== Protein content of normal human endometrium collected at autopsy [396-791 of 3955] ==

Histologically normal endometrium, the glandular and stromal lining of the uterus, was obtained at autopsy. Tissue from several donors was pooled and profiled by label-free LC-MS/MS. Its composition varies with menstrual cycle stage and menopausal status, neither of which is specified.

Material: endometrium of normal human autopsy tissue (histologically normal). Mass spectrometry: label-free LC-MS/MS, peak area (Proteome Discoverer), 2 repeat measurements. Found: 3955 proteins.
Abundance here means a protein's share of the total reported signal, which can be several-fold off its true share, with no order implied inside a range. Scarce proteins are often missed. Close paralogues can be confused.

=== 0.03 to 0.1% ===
A2M [P01023]; ACO1 [P21399]; AKR1B15 [C9JRZ8]; ALDH1B1 [P30837]; ANXA6 [P08133]; APOA1 [P02647]; ARPC1B [O15143]; ARPC2 [O15144]; ARPC5 [O15511]; ATP1A1 [P05023]; BLVRB [P30043]; CALU [O43852]; CAPNS1 [P04632].
CBX3 [Q13185]; CKB [P12277]; COX4I1 [P13073]; CP [P00450]; CRYZ [Q08257]; CTNNA1 [P35221]; CTSD [P07339]; CUTA [O60888]; DDT [P30046]; DDX39B [Q13838]; DGLUCY [Q7Z3D6]; EIF4A3 [P38919]; EIF5A [P63241].
EPRS1 [P07814]; ERP29 [P30040]; ESD [P10768]; ETFA [P13804]; ETHE1 [O95571]; EZR [P15311]; FABP5 [Q01469]; GDI1 [P31150]; GLO1 [Q04760]; GPD2 [P43304]; GRN [P28799]; GSTO1 [P78417]; GTF2I [P78347].
H1-1 [Q02539]; H1-6 [P22492]; H2BC19P [Q6DRA6]; HADH [Q16836]; HDGF [P51858]; HINT1 [P49773]; HNRNPH3 [P31942]; HNRNPUL2 [Q1KMD3]; IGLC2 [P0DOY2]; ISOC1 [Q96CN7]; KRT73 [Q86Y46]; LMNB1 [P20700]; LRPPRC [P42704].
LSM3 [P62310]; MACROH2A2 [Q9P0M6]; MAP4 [P27816]; MATR3 [P43243]; MTAP [Q13126]; NIPSNAP1 [Q9BPW8]; NPEPPS [P55786]; NUDT21 [O43809]; OTUB1 [Q96FW1]; PABPC1 [P11940]; PABPC4 [Q13310]; PDCD6IP [Q8WUM4]; PGM2 [Q96G03].
PGRMC1 [O00264]; PPP2R1A [P30153]; PSAP [P07602]; PSMA6 [P60900]; PSMA7 [O14818]; PSMA8 [Q8TAA3]; PTPA [Q15257]; PURA [Q00577]; RAB14 [P61106]; RAB2A [P61019]; RAB6B [Q9NRW1]; RANBP1 [P43487]; RNPC3 [Q96LT9].
RNPEP [Q9H4A4]; RPL10A [P62906]; RPL13 [P26373]; RPL22 [P35268]; RPL30 [P62888]; RPL38 [P63173]; RPL4 [P36578]; RPL5 [P46777]; RPN2 [P04844]; RPS11 [P62280]; RPS15A [P62244]; RPS28 [P62857]; RPS6 [P62753].
RPS7 [P62081]; SAMHD1 [Q9Y3Z3]; SEPTIN2 [Q15019]; SERPINA1 [P01009]; SF3B3 [Q15393]; SKP1 [P63208]; SLC25A24 [Q6NUK1]; SUCLG2 [Q96I99]; TACSTD2 [P09758]; TALDO1 [P37837]; TMSB10 [P63313]; UFM1 [P61960]; UGP2 [Q16851].
WFDC2 [Q14508].

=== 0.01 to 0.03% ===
ABRACL [Q9P1F3]; ACADM [P11310]; ACADSB [P45954]; ACAT1 [P24752]; ACP1 [P24666]; ACTR2 [P61160]; AHSA1 [O95433]; AIMP1 [Q12904]; AK3 [Q9UIJ7]; AKR7A2 [O43488]; AKR7A3 [O95154]; ALDH18A1 [P54886]; ALDH3A2 [P51648]; ALDH4A1 [P30038]; ALDH6A1 [Q02252]; ANP32E [Q9BTT0]; ANXA3 [P12429]; AP2S1 [P53680]; APMAP [Q9HDC9]; ARHGAP1 [Q07960]; ARHGDIB [P52566].
ARL6IP5 [O75915]; ARMT1 [Q9H993]; ARPC4 [P59998]; ASS1 [P00966]; ATP1A2 [P50993]; ATP1A3 [P13637]; ATP2A3 [Q93084]; ATP5F1C [P36542]; ATP5PD [O75947]; ATP5PF [P18859]; ATP5PO [P48047]; ATP6V1B1 [P15313]; BACC1 [Q8IXM2]; BDH1 [Q02338]; BLVRA [P53004]; BOLA2 [Q9H3K6]; CALD1 [Q05682]; CAPNS2 [Q96L46]; CAPRIN1 [Q14444]; CAPS [Q13938]; CAPZA2 [P47755].
CAPZB [P47756]; CAST [P20810]; CAVIN1 [Q6NZI2]; CCT3 [P49368]; CCT4 [P50991]; CCT6A [P40227]; CCT8 [P50990]; CD59 [P13987]; CD81 [P60033]; CD9 [P21926]; CDC37 [Q16543]; CDC42 [P60953]; CDH1 [P12830]; CHCHD2 [Q9Y6H1]; CLTCL1 [P53675]; CLU [P10909]; COPZ1 [P61923]; COTL1 [Q14019]; COX6B1 [P14854]; COX7A2 [P14406]; CRMP1 [Q14194].
CSNK2A1 [P68400]; CTNNB1 [P35222]; CTNND1 [O60716]; CZIB [Q9NWV4]; DARS1 [P14868]; DCTN2 [Q13561]; DDB1 [Q16531]; DDX1 [Q92499]; DDX39A [O00148]; DDX3X [O00571]; DDX5 [P17844]; DEK [P35659]; DKC1 [O60832]; DLST [P36957]; DNM2 [P50570]; ECHS1 [P30084]; ECI1 [P42126]; EIF2S1 [P05198]; EIF2S3 [P41091]; EIF5 [P55010]; EIF6 [P56537].
ERH [P84090]; ERO1A [Q96HE7]; ESYT1 [Q9BSJ8]; FBL [P22087]; FBLN1 [P23142]; FKBP3 [Q00688]; FKBP4 [Q02790]; FLNC [Q14315]; FSCN1 [Q16658]; GC [P02774]; GET3 [O43681]; GFUS [Q13630]; GGCT [O75223]; GLB1 [P16278]; GLOD4 [Q9HC38]; GNA12 [Q03113]; GNAI2 [P04899]; GNAI3 [P08754]; GNB1 [P62873]; GNB2 [P62879]; GNPDA1 [P46926].
GOT2 [P00505]; GSR [P00390]; GSS [P48637]; GSTM3 [P21266]; H1-0 [P07305]; HARS1 [P12081]; HIBADH [P31937]; HIBCH [Q6NVY1]; HLA-A [P04439]; HLA-C [P10321]; HMGCL [P35914]; HNRNPUL1 [Q9BUJ2]; HP [P00738]; HPR [P00739]; HSDL2 [Q6YN16]; HYOU1 [Q9Y4L1]; IARS1 [P41252]; IARS2 [Q9NSE4]; IGLL5 [B9A064]; IMPDH2 [P12268]; IVD [P26440].
KPNB1 [Q14974]; KRT18 [P05783]; KRT2 [P35908]; KTN1 [Q86UP2]; LAMTOR5 [O43504]; LAP3 [P28838]; LARS1 [Q9P2J5]; LCP1 [P13796]; LRRC59 [Q96AG4]; LSM2 [Q9Y333]; LSM8 [O95777]; LTA4H [P09960]; LUM [P51884]; LYZ [P61626]; MAP7D2 [Q96T17]; MAPRE1 [Q15691]; MAT2A [P31153]; MCCC2 [Q9HCC0]; MT-CO2 [P00403]; MT1G [P13640]; MYH10 [P35580].
MYL12A [P19105]; MYL9 [P24844]; MYLK [Q15746]; NACA [E9PAV3]; NAGK [Q9UJ70]; NAMPT [P43490]; NAP1L1 [P55209]; NASP [P49321]; NEDD8 [Q15843]; NIT2 [Q9NQR4]; NUMA1 [Q14980]; OGDH [Q02218]; OLA1 [Q9NTK5]; OXCT1 [P55809]; PA2G4 [Q9UQ80]; PAFAH1B1 [P43034]; PAFAH1B3 [Q15102]; PCCB [P05166]; PEA15 [Q15121]; PFDN2 [Q9UHV9]; PHB1 [P35232].
PHB2 [Q99623]; PITRM1 [Q5JRX3]; PLEC [Q15149]; PLPBP [O94903]; PPIL3 [Q9H2H8]; PPP1R12A [O14974]; PPP1R14B [Q96C90]; PRPF19 [Q9UMS4]; PRRC1 [Q96M27]; PSMA2 [P25787]; PSMA4 [P25789]; PSMA5 [P28066]; PSMB1 [P20618]; PSMB2 [P49721]; PSMB3 [P49720]; PSMD11 [O00231]; PSMD2 [Q13200]; PSMD3 [O43242]; PSME2 [Q9UL46]; PTGES2 [Q9H7Z7]; PTGS1 [P23219].
PTMS [P20962]; PUF60 [Q9UHX1]; PYGB [P11216]; PYGL [P06737]; PYGM [P11217]; RAB10 [P61026]; RAB11B [Q15907]; RAB2B [Q8WUD1]; RAB3D [O95716]; RAB4A [P20338]; RAB6A [P20340]; RAB7A [P51149]; RAB8A [P61006]; RAB8B [Q92930]; RAC1 [P63000]; RAC2 [P15153]; RAC3 [P60763]; RAD23B [P54727]; RALYL [Q86SE5]; RAP1A [P62834]; RAP1B [P61224].
RBBP4 [Q09028]; RBBP7 [Q16576]; RCC2 [Q9P258]; RDX [P35241]; RHOB [P62745]; RHOQ [P17081]; RNH1 [P13489]; RPE [Q96AT9]; RPL15 [P61313]; RPL18A [Q02543]; RPL19 [P84098]; RPL3 [P39023]; RPL31 [P62899]; RPL32 [P62910]; RPL35 [P42766]; RPL36AL [Q969Q0]; RPL8 [P62917]; RPL9 [P32969]; RPS27 [P42677]; RPS27L [Q71UM5]; RPS4X [P62701].
RRBP1 [Q9P2E9]; RTRAF [Q9Y224]; RUVBL1 [Q9Y265]; S100A1 [P23297]; S100A10 [P60903]; SCP2 [P22307]; SERPINB6 [P35237]; SF3B2 [Q13435]; SH3BGRL [O75368]; SHMT2 [P34897]; SLC25A13 [Q9UJS0]; SLC25A3 [Q00325]; SLIRP [Q9GZT3]; SND1 [Q7KZF4]; SNRPC [P09234]; SNRPD1 [P62314]; SNRPD3 [P62318]; SORD [Q00796]; SPTAN1 [Q13813]; SPTBN4 [Q9H254]; SQOR [Q9Y6N5].
SRI [P30626]; SRP9 [P49458]; SRSF1 [Q07955]; SSR4 [P51571]; STMN1 [P16949]; STMN2 [Q93045]; STOML2 [Q9UJZ1]; STRBP [Q96SI9]; SUCLA2 [Q9P2R7]; TAF15 [Q92804]; TARDBP [Q13148]; TARS1 [P26639]; TBCA [O75347]; TCP1 [P17987]; TFG [Q92734]; TGFBI [Q15582]; TMEM205 [Q6UW68]; TP53I3 [Q53FA7]; TPR [P12270]; TSC22D1 [Q15714]; TTLL12 [Q14166].
TUBB1 [Q9H4B7]; TUBB8 [Q3ZCM7]; TWF2 [Q6IBS0]; TXNDC5 [Q8NBS9]; U2AF2 [P26368]; UBE2L3 [P68036]; UBE2L5 [A0A1B0GUS4]; UBE2V1 [Q13404]; UBE2V2 [Q15819]; UBR4 [Q5T4S7]; UPF1 [Q92900]; UQCRC2 [P22695]; UQCRH [P07919]; USP5 [P45974]; VAT1 [Q99536]; VDAC1 [P21796]; VDAC2 [P45880]; VPS35 [Q96QK1].